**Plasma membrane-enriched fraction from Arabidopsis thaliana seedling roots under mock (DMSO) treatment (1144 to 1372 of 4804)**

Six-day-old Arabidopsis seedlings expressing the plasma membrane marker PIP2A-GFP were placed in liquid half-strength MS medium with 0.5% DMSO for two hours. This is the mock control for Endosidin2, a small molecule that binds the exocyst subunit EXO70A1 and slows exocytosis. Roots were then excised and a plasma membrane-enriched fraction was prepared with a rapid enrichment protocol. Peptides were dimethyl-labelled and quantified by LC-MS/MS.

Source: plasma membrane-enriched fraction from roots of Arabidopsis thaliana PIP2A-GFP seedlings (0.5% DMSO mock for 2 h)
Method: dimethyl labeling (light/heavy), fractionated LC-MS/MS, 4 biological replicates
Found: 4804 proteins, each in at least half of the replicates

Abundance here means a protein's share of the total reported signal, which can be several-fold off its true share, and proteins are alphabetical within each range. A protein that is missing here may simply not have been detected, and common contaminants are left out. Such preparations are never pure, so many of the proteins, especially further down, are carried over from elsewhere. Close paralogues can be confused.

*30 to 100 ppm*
ATP-citrate synthase beta chain protein 1 (ACLB-1) [Q9C522]: usual location: cytoplasm and cytosol; Aconitate hydratase 3, mitochondrial (ACO3) [Q9SIB9]: usual location: mitochondrion and cytoplasm; Actin-depolymerizing factor 3 (ADF3) [Q9ZSK4]: usual location: cytoplasm and cytoskeleton; Non-classical arabinogalactan protein 30 (AGP30) [P93013]: usual location: secreted and cell wall; Subtilisin-like protease SBT5.3 (AIR3) [Q9ZSP5]: usual location: secreted and cell wall; Aldehyde dehydrogenase family 2 member C4 (ALDH2C4) [Q56YU0]: usual location: cytoplasm and cytosol; THO complex subunit 4B (ALY2) [Q8L719]: usual location: nucleus and nucleoplasm; Ammonium transporter 2 (AMT2) [Q9M6N7]: usual location: cell membrane; Allene oxide cyclase 3, chloroplastic (AOC3) [Q9LS01]: usual location: plastid and chloroplast.
Probable arabinosyltransferase ARAD1 (ARAD1) [Q6DBG8]: usual location: Golgi; ADP-ribosylation factor 3 (ARF3) [P40940]: usual location: Golgi; Eukaryotic aspartyl protease family protein (AT1G03220.1); Probable LRR receptor-like serine/threonine-protein kinase At1g05700 (At1g05700) [C0LGD6]: usual location: membrane; Zinc finger CCCH domain-containing protein 4 (At1g07360) [Q9LNV5]; Probable elongation factor 1-gamma 1 (At1g09640) [O04487]; Adenine nucleotide alpha hydrolases-like superfamily protein (At1g09740) [AT1G09740]; xylem bark cysteine peptidase 3 (AT1G09850.1); Glucan endo-1,3-beta-glucosidase 1 (At1g11820) [O65399]: usual location: cell membrane.
Carbohydrate-binding X8 domain superfamily protein (At1g13830) [AT1G13830]; Per1-like family protein (AT1G16560); LOCATED IN: vacuole (At1g22060) [AT1G22060]; MAK16 protein-related (At1g23280) [AT1G23280]; Magnesium transporter CorA-like family protein (AT1G29830); Protein of unknown function, DUF642 (AT1G29980); Protein kinase superfamily protein (At1g52540) [AT1G52540]; Rubredoxin-like superfamily protein (At1g54500) [AT1G54500]; SPX domain-containing membrane protein At1g63010 (At1g63010) [Q2V4F9]: usual location: membrane.
Glucan endo-1,3-beta-glucosidase 8 (At1g64760) [Q6NKW9]: usual location: secreted and cell wall; Zinc finger, C3HC4 type (RING finger) family protein (At1g68070) [AT1G68070]; Core-2/I-branching beta-1,6-N-acetylglucosaminyltransferase family protein (At1g71070) [AT1G71070]; Rieske (2Fe-2S) domain-containing protein (At1g71500) [AT1G71500]; NADH dehydrogenase [ubiquinone] 1 beta subcomplex subunit 2 (At1g76200) [Q8LDK3]: usual location: mitochondrion; Putative clathrin assembly protein At2g01600 (At2g01600) [Q8LBH2]: usual location: membrane and clathrin-coated pit; unknown protein (AT2G04280.1); unknown protein (AT2G04900); unknown protein (At2g12400) [AT2G12400].
RNA-binding (RRM/RBD/RNP motifs) family protein (At2g18510) [AT2G18510]; Protein of unknown function (DUF1068) (AT2G24290); embryo defective 1381 (At2g31340) [AT2G31340]; unknown protein (At2g33585) [AT2G33585]; SecY protein transport family protein (AT2G34250); P-loop containing nucleoside triphosphate hydrolases superfamily protein (AT2G34560); unknown protein (At2g35790) [AT2G35790]; PLAC8 family protein (At2g37110) [AT2G37110]; Guanylate-binding family protein (At2g38840) [AT2G38840].
CASP-like protein 4D2 (At2g39518) [Q56X75]: usual location: cell membrane; Protein transport protein Sec61 subunit beta (At2g45070) [P38389]: usual location: endoplasmic reticulum; Pollen Ole e 1 allergen and extensin family protein (At2g47540) [AT2G47540]; Sugar transporter ERD6-like 7 (At2g48020) [P93051]: usual location: membrane; unknown protein (AT3G01130); NADH dehydrogenase [ubiquinone] iron-sulfur protein 6, mitochondrial (At3g03070) [Q9M9M6]: usual location: mitochondrion; neurofilament protein-related (At3g05900) [AT3G05900]; Transmembrane emp24 domain-containing protein p24beta2 (At3g07680) [Q9S7M9]: usual location: Golgi; Protein of unknown function (DUF1191) (AT3G08600.1).
LIMR family protein At3g08930 (At3g08930) [Q9SR93]: usual location: membrane; Pollen Ole e 1 allergen and extensin family protein (At3g09925) [AT3G09925]; transducin family protein / WD-40 repeat family protein (At3g21540) [AT3G21540]; putative type 1 membrane protein (AT3G24160.1); Glutathione reductase, cytosolic (At3g24170) [P48641]: usual location: cytoplasm; Peroxisomal membrane 22 kDa (Mpv17/PMP22) family protein (AT3G24570); Protein of unknown function (DUF707) (AT3G26440); Protein kinase superfamily protein (At3g26700) [AT3G26700]; unknown protein (At3g28720) [AT3G28720].
FAD/NAD(P)-binding oxidoreductase family protein (At3g44190) [AT3G44190]; E3 UFM1-protein ligase 1 homolog (At3g46220) [Q9LX73]; unknown protein (At3g50370) [AT3G50370]; Transducin/WD40 repeat-like superfamily protein (AT3G50590.1); Late embryogenesis abundant (LEA) hydroxyproline-rich glycoprotein family (At3g52470) [AT3G52470]; Eukaryotic aspartyl protease family protein (AT3G61820.1); unknown protein (At3g62730) [AT3G62730]; U3 ribonucleoprotein (Utp) family protein (At4g02400) [AT4G02400]; calcium ion binding (AT4G08810.1).
Protein of unknown function DUF106, transmembrane (At4g12590) [AT4G12590]; Glutathione S-transferase family protein (AT4G19880); CASP-like protein 1B2 (At4g20390) [Q9SUP0]: usual location: cell membrane; Polyketide cyclase/dehydrase and lipid transport superfamily protein (At4g23670) [AT4G23670]; Probable NAD(P)H dehydrogenase (quinone) FQR1-like 1 (At4g27270) [Q6NQE2]: usual location: cell membrane; Coatomer subunit beta-1 (At4g31480) [Q9SV21]: usual location: cytoplasm and Golgi; NAD(P)-binding Rossmann-fold superfamily protein (AT4G33360); PLC-like phosphodiesterases superfamily protein (At4g36945) [AT4G36945]; SKU5 similar 15 (AT4G37160.1).
Membrane magnesium transporter (At5g03345) [Q2HIM5]: usual location: endoplasmic reticulum and Golgi; RNA-binding (RRM/RBD/RNP motifs) family protein (At5g04600) [AT5G04600]; Putative endonuclease or glycosyl hydrolase (AT5G09840.1); transducin family protein / WD-40 repeat family protein (At5g11240) [AT5G11240]; Protein of unknown function, DUF642 (At5g14150) [AT5G14150]; glycosyl hydrolase family 81 protein (At5g15870) [AT5G15870]; NADH dehydrogenase [ubiquinone] 1 alpha subcomplex subunit 8-B (At5g18800) [Q8LGE7]: usual location: mitochondrion; Elongation factor 1-beta 2 (At5g19510) [Q9SCX3]; FUNCTIONS IN: molecular_function unknown (At5g20600) [AT5G20600].
early nodulin-related (At5g25940) [AT5G25940]; Protein of unknown function (DUF1336) (AT5G35180); Glucan endo-1,3-beta-glucosidase 10 (At5g42100) [Q9FHX5]: usual location: cell membrane and cell junction; Nuclear transport factor 2 (NTF2) family protein with RNA binding (RRM-RBD-RNP motifs) domain (AT5G43960.2); Probable disease resistance protein At5g45490 (At5g45490) [Q9FHI7]; Glucan endo-1,3-beta-glucosidase 9 (At5g58480) [Q9FGH4]: usual location: secreted and cell wall; DNA polymerase V family (AT5G64420.1); PI-PLC X domain-containing protein At5g67130 (At5g67130) [Q93XX5]: usual location: cell membrane; Amino acid transporter AVT6A (AVT6A) [Q9LI61]: usual location: membrane.
Beta carbonic anhydrase 2, chloroplastic (BCA2) [P42737]: usual location: plastid and chloroplast; Ribosome biogenesis protein BOP1 homolog (BOP1) [F4IH25]: usual location: nucleus and nucleolus; Probable boron transporter 2 (BOR2) [Q9M1P7]: usual location: membrane; Biotin carboxylase, chloroplastic (CAC2) [O04983]: usual location: plastid and chloroplast; Acetyl-coenzyme A carboxylase carboxyl transferase subunit alpha, chloroplastic (CAC3) [Q9LD43]: usual location: plastid and chloroplast; Casparian strip membrane protein 1 (CASP1) [Q9SIH4]: usual location: cell membrane; DUF21 domain-containing protein At4g14230 (CBSDUF2) [Q4V3C7]: usual location: membrane; ISWI chromatin-remodeling complex ATPase CHR11 (CHR11) [Q8RWY3]: usual location: nucleus; Cation/H(+) antiporter 17 (CHX17) [Q9SUQ7]: usual location: membrane.
Cytochrome c oxidase subunit 1 (COX1) [P60620]: usual location: mitochondrion; Calcium-dependent protein kinase 13 (CPK13) [Q8W4I7]: usual location: cell membrane; Chaperonin 60 subunit beta 3, chloroplastic (CPN60B3) [C0Z361]: usual location: plastid and chloroplast; Cysteine-rich receptor-like protein kinase 17 (CRK17) [Q8L710]: usual location: membrane; Transmembrane ascorbate ferrireductase 1 (CYB561A) [Q8L856]: usual location: vacuole; Peptidyl-prolyl cis-trans isomerase CYP19-1 (CYP19-1) [Q38900]: usual location: cytoplasm; Peptidyl-prolyl cis-trans isomerase CYP21-2 (CYP21-2) [Q8L8W5]: usual location: endoplasmic reticulum; Protein decapping 5 (DCP5) [Q9C658]: usual location: cytoplasm and p-body; Dicarboxylate transporter 2.1, chloroplastic (DIT2-1) [Q9FMF7]: usual location: plastid and chloroplast.
Protein DJ-1 homolog A (DJ1A) [Q9FPF0]: usual location: cytoplasm and cytosol; 4-alpha-glucanotransferase DPE2 (DPE2) [Q8RXD9]: usual location: cytoplasm and cytosol; Probable rRNA-processing protein EBP2 homolog (EBP2) [Q9LUJ5]: usual location: nucleus and nucleolus; Eukaryotic translation initiation factor 4G (EIF4G) [Q76E23]; Eukaryotic translation initiation factor 6-2 (EIF6-2) [Q9M060]: usual location: cytoplasm and nucleus; CAAX prenyl protease 1 homolog (FACE1) [Q8RX88]: usual location: endoplasmic reticulum; Protein FATTY ACID EXPORT 2, chloroplastic (FAX2) [Q94A32]: usual location: plastid and chloroplast; Fasciclin-like arabinogalactan protein 10 (FLA10) [Q9LZX4]: usual location: cell membrane; Ferric reduction oxidase 5 (FRO5) [Q9FLW2]: usual location: cell membrane.
Probable fucosyltransferase 7 (FUT7) [Q9XI81]: usual location: Golgi; Gibberellin-regulated protein 4 (GASA4) [P46690]: usual location: secreted; GDP-fucose transporter 1 (GFT1) [Q84L08]: usual location: Golgi; Guanine nucleotide-binding protein subunit gamma 2 (GG2) [Q93V47]: usual location: cell membrane; Glutamine synthetase cytosolic isozyme 1-1 (GLN1-1) [Q56WN1]: usual location: cytoplasm; Probable glutathione peroxidase 2 (GPX2) [O04922]: usual location: cytoplasm and cytosol; Histone deacetylase HDT2 (HDT2) [Q56WH4]: usual location: nucleus and nucleolus; Hypersensitive-induced response protein 2 (HIR2) [Q9CAR7]: usual location: cell membrane; Chloroplastic import inner membrane translocase subunit HP30-2 (HP30-2) [Q9FLT9]: usual location: mitochondrion and plastid.
Receptor-like protein kinase HSL1 (HSL1) [Q9SGP2]: usual location: cell membrane; Hexokinase-3 (HXK3) [Q9LPS1]: usual location: mitochondrion; Isocitrate lyase (ICL) [P28297]: usual location: glyoxysome; Protein ILITYHIA (ILA) [F4I893]; Importin subunit alpha-1 (IMPA1) [Q96321]: usual location: nucleus; Jacalin-related lectin 10 (JAL10) [Q8GWI7]; Jacalin-related lectin 11 (JAL11) [Q5XF82]; Jacalin-related lectin 32 (JAL32) [O04312]; Long chain acyl-CoA synthetase 6, peroxisomal (LACS6) [Q8LPS1]: usual location: peroxisome and glyoxysome membrane.
Chlorophyll a-b binding protein CP29.3, chloroplastic (LHCB4.3) [Q9S7W1]: usual location: plastid and chloroplast; 1-acyl-sn-glycerol-3-phosphate acyltransferase 2 (LPAT2) [Q8LG50]: usual location: endoplasmic reticulum; Lipid phosphate phosphatase 1 (LPP1) [Q9ZU49]: usual location: membrane; Non-specific lipid transfer protein GPI-anchored 1 (LTPG1) [Q9C7F7]: usual location: cell membrane and secreted; LysM domain receptor-like kinase 4 (LYK4) [O64825]: usual location: cell membrane; Monodehydroascorbate reductase 1, peroxisomal (MDAR1) [Q9LFA3]: usual location: peroxisome; Monodehydroascorbate reductase 2 (MDAR2) [Q93WJ8]: usual location: cytoplasm; Monodehydroascorbate reductase, chloroplastic/mitochondrial (MDAR5) [P92947]: usual location: plastid and chloroplast; Putative methylesterase 14, chloroplastic (MES14) [Q9FVW3]: usual location: plastid and chloroplast.
Peroxisomal fatty acid beta-oxidation multifunctional protein MFP2 (MFP2) [Q9ZPI5]: usual location: glyoxysome and peroxisome; MICOS complex subunit MIC10 (MIC10) [Q8LAJ9]: usual location: mitochondrion; MLO-like protein 2 (MLO2) [Q9SXB6]: usual location: membrane; Mechanosensitive ion channel protein 10 (MSL10) [Q9LYG9]: usual location: cell membrane; Methylenetetrahydrofolate reductase (NADH) 1 (MTHFR1) [Q9SE60]; Xyloglucan galactosyltransferase MUR3 (MUR3) [Q7XJ98]: usual location: Golgi; Nucleosome assembly protein 1;2 (NAP1;2) [Q9ZUP3]: usual location: nucleus and cytoplasm; Nucleoside diphosphate kinase 1 (NDK1) [P39207]: usual location: peroxisome and nucleus; Protein NRT1/ PTR FAMILY 2.11 (NPF2.11) [Q9LV10]: usual location: cell membrane.
Novel plant SNARE 11 (NPSN11) [Q944A9]: usual location: membrane; Thioredoxin reductase 2 (NTR2) [Q39242]: usual location: cytoplasm and mitochondrion; Nuclear pore complex protein NUP62 (NUP62) [Q8L7F7]: usual location: nucleus and nuclear pore complex; Outer envelope protein 64, chloroplastic (OEP64) [Q9LVH5]: usual location: plastid and chloroplast; Outer envelope protein 80, chloroplastic (OEP80) [Q9C5J8]: usual location: plastid and chloroplast; O-fucosyltransferase 1 (OFUT1) [Q8W486]: usual location: Golgi; Mitochondrial metalloendopeptidase OMA1 (OMA1) [Q9FLI5]: usual location: mitochondrion; Hyperosmolality-gated Ca2+ permeable channel 1.1 (OSCA1) [Q9XEA1]: usual location: cell membrane; Mitochondrial inner membrane protein OXA1-like (OXA1L) [Q9SKD3]: usual location: mitochondrion.
Probable protein S-acyltransferase 13 (PAT13) [Q94C49]: usual location: cell membrane and cytoplasmic vesicle membrane; PYK10-binding protein 2 (PBP2) [O04313]; PLASMODESMATA CALLOSE-BINDING PROTEIN 1 (PDCB1) [Q9FNQ2]: usual location: cell membrane and cell junction; Protein disulfide-isomerase 5-4 (PDIL5-4) [Q9T042]: usual location: membrane; 3-ketoacyl-CoA thiolase 2, peroxisomal (PED1) [Q56WD9]: usual location: peroxisome and glyoxysome; Peroxidase 22 (PER22) [P24102]: usual location: secreted and vacuole; Peroxidase 50 (PER50) [Q43731]: usual location: secreted; Peroxidase 71 (PER71) [Q43387]: usual location: secreted; Phosphatidylinositol 4-kinase alpha 1 (PI4KA1) [Q9SXA1]: usual location: membrane and cytoplasm.
Potassium transporter 7 (POT7) [Q9FY75]: usual location: cell membrane; Serine/threonine-protein phosphatase 2A 65 kDa regulatory subunit A beta isoform (PP2AA2) [Q38950]: usual location: cytoplasm and cytosol; Profilin-2 (PRF2) [Q42418]: usual location: cytoplasm and cytoskeleton; Proline-rich protein 1 (PRP1) [Q9FZ35]: usual location: secreted and cell wall; Oxygen-evolving enhancer protein 1-2, chloroplastic (PSBO2) [Q9S841]: usual location: plastid and chloroplast; Peroxisomal nicotinamide adenine dinucleotide carrier (PXN) [O04200]: usual location: glyoxysome membrane; Ras-related protein RABA1a (RABA1A) [P28185]: usual location: cell membrane; Ras-related protein RABA1c (RABA1C) [Q9FK68]: usual location: cell membrane; Ras-related protein RABA2d (RABA2D) [Q9FIF9]: usual location: endosome membrane and Golgi.
Ras-related protein RABG2 (RABG2) [Q9SJ11]: usual location: cell membrane; Rhomboid-like protein 15 (RBL15) [Q8LB17]: usual location: membrane; Remorin 1.4 (REM1.4) [Q9FFA5]; RGG repeats nuclear RNA binding protein C (RGGC) [Q9LVT8]: usual location: nucleus and cytoplasm; UDP-D-xylose:L-fucose alpha-1,3-D-xylosyltransferase 3 (RGXT3) [Q9FXA7]: usual location: Golgi; DEAD-box ATP-dependent RNA helicase 27 (RH27) [Q9SB89]; DEAD-box ATP-dependent RNA helicase 53, mitochondrial (RH53) [Q9LUW5]: usual location: mitochondrion; Trifunctional UDP-glucose 4,6-dehydratase/UDP-4-keto-6-deoxy-D-glucose 3,5-epimerase/UDP-4-keto-L-rhamnose-reductase RHM1 (RHM1) [Q9SYM5]: usual location: cytoplasm and cytosol; Large ribosomal subunit protein uL2my, C-terminal part (RPL2-C) [Q8VZU4]: usual location: mitochondrion.
Large ribosomal subunit protein eL27x (RPL27C) [P51419]; Large ribosomal subunit protein uL3c (RPL3A) [Q9SKX4]: usual location: plastid and chloroplast; Reticulon-like protein B2 (RTNLB2) [Q9SUT9]: usual location: endoplasmic reticulum; Protein transport protein SEC13 homolog A (SEC13A) [Q9SRI1]: usual location: Golgi and endoplasmic reticulum; Small nuclear ribonucleoprotein SmD3b (SMD3B) [Q9LM92]: usual location: cytoplasm and cytosol; Signal peptide peptidase-like 3 (SPPL3) [Q4V3B8]: usual location: endosome membrane; Squalene synthase 1 (SQS1) [P53799]: usual location: endoplasmic reticulum; Sulfate transporter 4.1, chloroplastic (SULTR4;1) [Q9FY46]: usual location: plastid and chloroplast; SUN domain-containing protein 1 (SUN1) [Q9FF75]: usual location: nucleus and cytoplasm.
Surfeit locus protein 1 (SURF1) [Q9SE51]: usual location: mitochondrion; Syntaxin-52 (SYP52) [Q94KK7]: usual location: Golgi and prevacuolar compartment membrane; Protein THALLO (THAL) [Q8L3P4]: usual location: nucleus and nucleolus; Receptor-like protein kinase THESEUS 1 (THE1) [Q9LK35]: usual location: cell membrane; Eukaryotic translation initiation factor 3 subunit C (TIF3C1) [O49160]: usual location: cytoplasm; Eukaryotic translation initiation factor 3 subunit H (TIF3H1) [Q9C5Z2]: usual location: cytoplasm; Receptor protein kinase TMK1 (TMK1) [P43298]: usual location: cell membrane; Transmembrane 9 superfamily member 4 (TMN4) [Q9FHT4]: usual location: endosome membrane and Golgi; Mitochondrial import receptor subunit TOM20-4 (TOM20-4) [P82805]: usual location: mitochondrion.
Mitochondrial import receptor subunit TOM7-1 (TOM7-1) [Q9ASY8]: usual location: mitochondrion; Transportin-1 (TRN1) [Q8H0U4]: usual location: cytoplasm and nucleus; Thioredoxin H5 (TRX5) [Q39241]: usual location: cytoplasm; Thioredoxin H9 (TRX9) [Q9C9Y6]: usual location: cell membrane; Sterol 3-beta-glucosyltransferase UGT80A2 (UGT80A2) [Q9M8Z7]; E3 ubiquitin-protein ligase UPL3 (UPL3) [Q6WWW4]; UDP-glucuronic acid decarboxylase 4 (UXS4) [Q8S8T4]: usual location: Golgi; Myosin-17 (XI-K) [F4K5J1]: usual location: cytoplasm; Xyloglucan endotransglucosylase/hydrolase protein 14 (XTH14) [Q9ZSU4]: usual location: secreted and cell wall.
Xyloglucan endotransglucosylase/hydrolase protein 31 (XTH31) [P93046]: usual location: secreted and cell wall; Xyloglucan 6-xylosyltransferase 2 (XXT2) [O22775]: usual location: Golgi; Probable xyloglucan 6-xylosyltransferase 5 (XXT5) [Q9CA75]: usual location: Golgi; Obg-like ATPase 1 (YchF1) [Q9SA73]: usual location: cytoplasm and cytosol.